# Cecal polar metabolites in mice with DSS-induced colitis versus untreated controls (CE-MS, positive mode)

Dextran sulfate sodium (DSS) is a sulfated polysaccharide that damages the colonic epithelium and causes acute colitis in mice. C57BL/6 mice received 1.5% DSS in their drinking water for 5 days, and their cecal contents were compared with those of untreated mice. Cationic polar metabolites were measured by capillary electrophoresis mass spectrometry. The study set out to see how intestinal inflammation and the shift in gut microbiota it causes alter the luminal environment.

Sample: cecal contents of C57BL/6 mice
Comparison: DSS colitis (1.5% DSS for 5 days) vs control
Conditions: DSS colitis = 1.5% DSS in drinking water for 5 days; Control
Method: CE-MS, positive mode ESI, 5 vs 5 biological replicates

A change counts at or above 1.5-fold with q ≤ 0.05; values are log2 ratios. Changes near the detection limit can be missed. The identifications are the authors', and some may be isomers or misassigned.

Of 111 compounds tested, 81 were higher and 6 lower in “DSS colitis” than in “Control”.

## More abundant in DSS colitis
Tyramine	+10.4, q=5e-10
Asparagine	+5.3, q=3e-08
Ornithine	+5.2, q=1e-06
Choline	+5.2, q=2e-06
Glutamine	+5.0, q=5e-07
Phenylalanine	+4.8, q=3e-07
5-Aminopentanoic acid	+4.7, q=1e-05
Proline	+4.6, q=4e-07
Leucine	+4.6, q=4e-07
Urocanic acid	+4.5, q=2e-06
Histidine	+4.5, q=4e-07
Cystine	+4.4, q=1e-05
N6,N6,N6-Trimethyllysine	+4.3, q=2e-06
Valine	+4.1, q=4e-07
Threonine	+4.0, q=6e-07
Tryptophan	+4.0, q=5e-07
Isoleucine	+4.0, q=4e-07
Alanine	+4.0, q=4e-07
Putrescine	+3.9, q=2e-06
Betaine	+3.8, q=4e-06
Methionine	+3.7, q=2e-06
3-Methylhistidine	+3.6, q=4e-05
Citrulline	+3.5, q=1e-06
ADMA	+3.2, q=2e-05
Tyrosine	+3.2, q=4e-06
Gly-Gly	+3.2, q=2e-06
Hydroxyproline	+3.1, q=9e-06
Glutamic acid	+3.0, q=1e-06
Lysine	+3.0, q=9e-05
Creatinine	+2.9, q=1e-06
Glycine	+2.9, q=2e-06
Sarcosine	+2.6, q=0.0003
Gly-Leu	+2.6, q=3e-06
Carnitine	+2.5, q=7e-05
1-Amino-2-propanol	+2.4, q=0.002
1-Methylnicotinamide	+2.3, q=4e-05
Methionine sulfoxide	+2.3, q=6e-05
N-Acetylhistidine	+2.2, q=0.0001
N1-Acetylspermidine	+2.2, q=2e-05
N1,N8-Diacetylspermidine	+2.2, q=0.001
Histamine	+2.0, q=0.0001
N6-Acetyllysine	+1.9, q=0.0002
5-Hydroxylysine	+1.8, q=0.0002
Aspartic acid	+1.8, q=0.004
Cystathionine	+1.7, q=0.0002
Betaine aldehyde	+1.7, q=0.0002
SDMA	+1.7, q=0.001
Cadaverine	+1.7, q=0.0006
N-Acetylglucosamine	+1.5, q=0.0009
Xanthine	+1.5, q=0.02
Spermidine	+1.5, q=0.002
Guanidoacetic acid	+1.4, q=0.0001
Creatine	+1.4, q=0.002
Deoxyguanosine	+1.4, q=0.02
gamma-Butyrobetaine	+1.3, q=0.007
2-Aminoadipic acid	+1.3, q=0.002
Ala-Ala	+1.3, q=0.001
Glycerophosphocholine	+1.3, q=0.03
Adenine	+1.2, q=0.004
Serotonin	+1.2, q=0.001
4-Guanidinobutanoic acid	+1.2, q=0.002
7-Methylguanine	+1.1, q=0.005
Adenosine	+1.1, q=0.004
N-Acetylornithine	+1.0, q=0.01
Serine	+0.9, q=0.02
Hypotaurine	+0.9, q=0.004
Acetylcholine	+0.9, q=0.02
Cyclohexylamine	+0.9, q=0.006
Thymine	+0.8, q=0.008
Indole-3-acetamide	+0.8, q=0.007
Arginine	+0.7, q=0.05
GABA	+0.6, q=0.03

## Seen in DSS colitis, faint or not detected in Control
N-Acetylglucosylamine	5/5 replicates
Imidazolelactic acid	5/5 replicates
N-Acetylputrescine	5/5 replicates
N-Acetylvaline	5/5 replicates
Cysteine-glutathione disulfide	5/5 replicates
1-Methylhistamine	5/5 replicates
Dimethylglycine	5/5 replicates
1-Methyladenosine	5/5 replicates
5-Methylcytosine	5/5 replicates

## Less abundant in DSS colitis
Thymidine	-1.1, q=0.0008
Dihydrouracil	-0.8, q=0.01
N1,N12-Diacetylspermine	-0.8, q=0.05
6-Aminohexanoic acid	-0.8, q=0.01
4-Aminobenzoic acid	-0.7, q=0.02
Pipecolic acid	-0.7, q=0.01

Many free amino acids are raised several- to many-fold in the cecum of colitic mice, including asparagine, glutamine, branched-chain amino acids and proline. Bacterial products such as tyramine, putrescine and 5-aminopentanoic acid rise as well, and tyramine's very large fold partly reflects its low level in controls. Colitis damages the epithelium, so these shifts may combine impaired absorption, leakage of plasma and mucosal material into the lumen, and altered microbial metabolism.